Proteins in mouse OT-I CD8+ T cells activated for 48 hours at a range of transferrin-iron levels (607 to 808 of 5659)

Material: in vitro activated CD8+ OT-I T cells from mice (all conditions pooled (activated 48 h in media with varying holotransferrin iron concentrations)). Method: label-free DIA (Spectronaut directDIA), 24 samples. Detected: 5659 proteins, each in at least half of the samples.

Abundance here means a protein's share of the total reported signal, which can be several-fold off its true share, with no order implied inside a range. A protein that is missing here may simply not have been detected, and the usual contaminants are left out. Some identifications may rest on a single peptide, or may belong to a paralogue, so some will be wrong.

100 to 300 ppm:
gene	name
Abcf1	ATP-binding cassette sub-family F member 1
Acaa2	3-ketoacyl-CoA thiolase, mitochondrial
Acat1	Acetyl-CoA acetyltransferase, mitochondrial
Acsl4	Long-chain-fatty-acid--CoA ligase 4
Actn1	Alpha-actinin-1
Ahctf1	Protein ELYS
Anp32a	Acidic leucine-rich nuclear phosphoprotein 32 family member A
Ap2a1	AP-2 complex subunit alpha-1
Ap2b1	AP-2 complex subunit beta
Apobec3	DNA dC->dU-editing enzyme APOBEC-3
Arf3/Arf1	ADP-ribosylation factor 3
Arhgef2	Rho guanine nucleotide exchange factor 2
Arpc5	Actin-related protein 2/3 complex subunit 5
Ascc3	Activating signal cointegrator 1 complex subunit 3
Atic	Bifunctional purine biosynthesis protein ATIC
Atp5f1d	ATP synthase F(1) complex subunit delta, mitochondrial
Atp5pf	ATP synthase peripheral stalk subunit F6, mitochondrial
B2m	Beta-2-microglobulin
Brix1	Ribosome biogenesis protein BRX1 homolog
Bsg	Basigin
Bub3	Mitotic checkpoint protein BUB3
Bysl	Bystin
Bzw2	eIF5-mimic protein 1
Cacybp	Calcyclin-binding protein
Cap1	Adenylyl cyclase-associated protein 1
Capza2	F-actin-capping protein subunit alpha-2
Ccar1	Cell division cycle and apoptosis regulator protein 1
Cd5	T-cell surface glycoprotein CD5
Cdc37	Hsp90 co-chaperone Cdc37
Cdc73	Parafibromin
Cdk11b	Cyclin-dependent kinase 11B
Cdv3	Protein CDV3
Cebpz	CCAAT/enhancer-binding protein zeta
Cherp	Calcium homeostasis endoplasmic reticulum protein
Copg1	Coatomer subunit gamma-1
Cox4i1	Cytochrome c oxidase subunit 4 isoform 1, mitochondrial
Cox5a	Cytochrome c oxidase subunit 5A, mitochondrial
Cox7a2	Cytochrome c oxidase subunit 7A2, mitochondrial
Cpsf1	Cleavage and polyadenylation specificity factor subunit 1
Cpsf6	Cleavage and polyadenylation specificity factor subunit 6
Cstf2	Cleavage stimulation factor subunit 2
Cstf3	Cleavage stimulation factor subunit 3
Cyfip2	Cytoplasmic FMR1-interacting protein 2
Ddx20	Probable ATP-dependent RNA helicase DDX20
Ddx23	DEAD (Asp-Glu-Ala-Asp) box polypeptide 23
Ddx24	ATP-dependent RNA helicase DDX24
Ddx39b	Spliceosome RNA helicase Ddx39b
Ddx54	ATP-dependent RNA helicase DDX54
Ddx56	Probable ATP-dependent RNA helicase DDX56
Dlat	Dihydrolipoyllysine-residue acetyltransferase component of pyruvate dehydrogenase complex, mitochondrial
Dld	Dihydrolipoyl dehydrogenase, mitochondrial
Dnaja2	DnaJ homolog subfamily A member 2
Dnmt3a	DNA (cytosine-5)-methyltransferase 3A
Dnttip2	Deoxynucleotidyltransferase terminal-interacting protein 2
Dock10	Dedicator of cytokinesis protein 10
Drg1	Developmentally-regulated GTP-binding protein 1
Ecpas	Proteasome adapter and scaffold protein ECM29
Edc4	Enhancer of mRNA-decapping protein 4
Eif1	Eukaryotic translation initiation factor 1
Eif2s3x	Eukaryotic translation initiation factor 2 subunit 3, X-linked
Eif3j1	Eukaryotic translation initiation factor 3 subunit J-A
Eif3k	Eukaryotic translation initiation factor 3 subunit K
Eif5	Eukaryotic translation initiation factor 5
Eif6	Eukaryotic translation initiation factor 6
Erap1	Endoplasmic reticulum aminopeptidase 1
Etfa	Electron transfer flavoprotein subunit alpha, mitochondrial
Far1	Fatty acyl-CoA reductase 1
Fh	Fumarate hydratase, mitochondrial
Fkbp4	Peptidyl-prolyl cis-trans isomerase FKBP4
Flnb	Filamin-B
Fmnl1	Formin-like protein 1
Gars1	Glycine--tRNA ligase
Gatad2a	Transcriptional repressor p66 alpha
Gbp5	Guanylate-binding protein 5
Gdi2	Rab GDP dissociation inhibitor beta
Gemin5	Gem-associated protein 5
Gfm1	Elongation factor G, mitochondrial
Gnl2	Nucleolar GTP-binding protein 2
Grpel1	GrpE protein homolog 1, mitochondrial
Gspt1	Eukaryotic peptide chain release factor GTP-binding subunit ERF3A
Gvin1	Interferon-induced very large GTPase 1
H2bc14	Histone H2B type 1-M
Hcls1	Hematopoietic lineage cell-specific protein
Hdgf	Hepatoma-derived growth factor
Helz2	3'-5' exoribonuclease HELZ2
Hk2	Hexokinase-2
Hnrnpdl	Heterogeneous nuclear ribonucleoprotein D-like
Hnrnph1	Heterogeneous nuclear ribonucleoprotein H
Hsph1	Heat shock protein 105 kDa
Ide	Insulin-degrading enzyme
Idh3b	Isocitrate dehydrogenase
Idh3g	Isocitrate dehydrogenase [NAD] subunit gamma 1, mitochondrial
Irgm1	Immunity-related GTPase family M protein 1
Kdm4b	Lysine-specific demethylase 4B
Kif11	Kinesin-like protein KIF11
Lap3	Cytosol aminopeptidase
Larp4	La-related protein 4
Lck	Proto-oncogene tyrosine-protein kinase LCK
Lmnb2	Lamin-B2
Lrrc47	Leucine-rich repeat-containing protein 47
Luc7l	Putative RNA-binding protein Luc7-like 1
Map2k1	Dual specificity mitogen-activated protein kinase kinase 1
Me2	NAD-dependent malic enzyme, mitochondrial
Mrpl12	Large ribosomal subunit protein bL12m
Mtdh	Protein LYRIC
Myh11	Myosin-11
Ndufa4	Cytochrome c oxidase subunit NDUFA4
Ndufs1	NADH-ubiquinone oxidoreductase 75 kDa subunit, mitochondrial
Nes	Nestin
Nfkb1	Nuclear factor NF-kappa-B p105 subunit
Nifk	MKI67 FHA domain-interacting nucleolar phosphoprotein
Nol11	Nucleolar protein 11
Nop16	Nucleolar protein 16
Nup133	Nuclear pore complex protein Nup133
Nup160	Nuclear pore complex protein Nup160
Nup188	Nucleoporin NUP188
Nup210	Nuclear pore membrane glycoprotein 210
Nup214	Nuclear pore complex protein Nup214
Nxf1	Nuclear RNA export factor 1
Pabpn1	Polyadenylate-binding protein 2
Pds5b	Sister chromatid cohesion protein PDS5 homolog B
Pgam5	Serine/threonine-protein phosphatase PGAM5, mitochondrial
Pitrm1	Presequence protease, mitochondrial
Pml	Protein PML
Pnn	Pinin
Polr2b	DNA-directed RNA polymerase II subunit RPB2
Prdx3	Thioredoxin-dependent peroxide reductase, mitochondrial
Prpf3	U4/U6 small nuclear ribonucleoprotein Prp3
Prpf31	U4/U6 small nuclear ribonucleoprotein Prp31
Prpf40a	Pre-mRNA-processing factor 40 homolog A
Psip1	PC4 and SFRS1-interacting protein
Psma4	Proteasome subunit alpha type-4
Psmb1	Proteasome subunit beta type-1
Psmb8	Proteasome subunit beta type-8
Psmc1	26S proteasome regulatory subunit 4
Psmc4	26S proteasome regulatory subunit 6B
Psmc5	26S proteasome regulatory subunit 8
Psmc6	26S proteasome regulatory subunit 10B
Psmd12	26S proteasome non-ATPase regulatory subunit 12
Psmd6	26S proteasome non-ATPase regulatory subunit 6
Psme2	Proteasome activator complex subunit 2
Psme3	Proteasome activator complex subunit 3
Pspc1	Paraspeckle component 1
Pwp2	Periodic tryptophan protein 2 homolog
Pygb	Glycogen phosphorylase, brain form
Rab10	Ras-related protein Rab-10
Rab1a	Ras-related protein Rab-1A
Rab2a	Ras-related protein Rab-2A
Rab37	Ras-related protein Rab-37
Rab5a	Ras-related protein Rab-5A
Rab8a	Ras-related protein Rab-8A
Rad50	DNA repair protein RAD50
Ranbp1	Ran-specific GTPase-activating protein
Rars2	Probable arginine--tRNA ligase, mitochondrial
Rbbp7	Histone-binding protein RBBP7
Rdh11	Retinol dehydrogenase 11
Rfc5	Replication factor C subunit 5
Riox2	Ribosomal oxygenase 2
Rpl37a	Large ribosomal subunit protein eL43
Rrm1	Ribonucleoside-diphosphate reductase large subunit
Rrp9	U3 small nucleolar RNA-interacting protein 2
RTRAF	RNA transcription, translation and transport factor protein
Safb	Scaffold attachment factor B1
Sars1	Serine--tRNA ligase, cytoplasmic
Sdhb	Succinate dehydrogenase [ubiquinone] iron-sulfur subunit, mitochondrial
Sec61a1	Protein transport protein Sec61 subunit alpha isoform 1
Septin1	Septin-1
Septin2	Septin-2
Septin9	Septin-9
Slc25a4	ADP/ATP translocase 1
Smarca4	SWI/SNF-related matrix-associated actin-dependent regulator of chromatin subfamily A member 4
Snrnp40	U5 small nuclear ribonucleoprotein 40 kDa protein
Sp110	Sp110 nuclear body protein
Spcs2	Signal peptidase complex subunit 2
Srpra	Signal recognition particle receptor subunit alpha
Srsf10	Serine/arginine-rich splicing factor 10
Srsf5	Serine/arginine-rich splicing factor 5
Stk24	Serine/threonine-protein kinase 24
Supt6h	Transcription elongation factor SPT6
Sympk	Symplekin
Tagln2	Transgelin-2
Thada	tRNA (32-2'-O)-methyltransferase regulator THADA
Thy1	Thy-1 membrane glycoprotein
Tomm70	Mitochondrial import receptor subunit TOM70
Tpm4	Tropomyosin alpha-4 chain
Tpx2	Targeting protein for Xklp2
Tra2a	Transformer-2 protein homolog alpha
Tsr1	Pre-rRNA-processing protein TSR1 homolog
Ubap2l	Ubiquitin-associated protein 2-like
Ubr4	E3 ubiquitin-protein ligase UBR4
Usp7	Ubiquitin carboxyl-terminal hydrolase 7
Utp14a	U3 small nucleolar RNA-associated protein 14 homolog A
Utp15	U3 small nucleolar RNA-associated protein 15 homolog
Utp4	U3 small nucleolar RNA-associated protein 4 homolog
Utp6	U3 small nucleolar RNA-associated protein 6 homolog
Vapa	Vesicle-associated membrane protein-associated protein A
Vps35	Vacuolar protein sorting-associated protein 35
Wdr46	WD repeat-containing protein 46
Wipf1	WAS/WASL-interacting protein family member 1
Xpo5	Exportin-5
Zc3hav1	Zinc finger CCCH-type antiviral protein 1
Zyg11b	Protein zyg-11 homolog B